# NUDT19 (Acyl-coenzyme A diphosphatase NUDT19) in Sus scrofa

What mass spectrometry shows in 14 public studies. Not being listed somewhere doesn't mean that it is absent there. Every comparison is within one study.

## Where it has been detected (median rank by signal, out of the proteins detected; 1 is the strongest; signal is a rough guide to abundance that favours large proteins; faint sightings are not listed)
heart left ventricle: no. 820 of 3500 (1 study)
heart: no. 810 of 2400 (1 study)
kidney: no. 1100 of 3300 (1 study)
anterior pituitary cells: no. 1700 of 6400 (1 study)
pancreas: no. 2000 of 6500 (2 studies, 1800 to 2100)
liver: no. 1900 of 5600 (1 study)
skeletal muscle: no. 1600 of 3000 (1 study)
pituitary gland: no. 3300 of 6400 (1 study)
longissimus dorsi muscle: no. 3000 of 5100 (1 study)
endometrium: no. 3300 of 5100 (1 study)
lung: no. 3200 of 4600 (1 study)
pancreatic ductal organoids: no. 4500 of 8300 (1 study)
lung: no. 4200 of 6100 (1 study)

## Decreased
6 months vs 0 months old, small-body Lijiang pigs — longissimus dorsi muscle of small-body Lijiang pigs — 2.6× (n=3)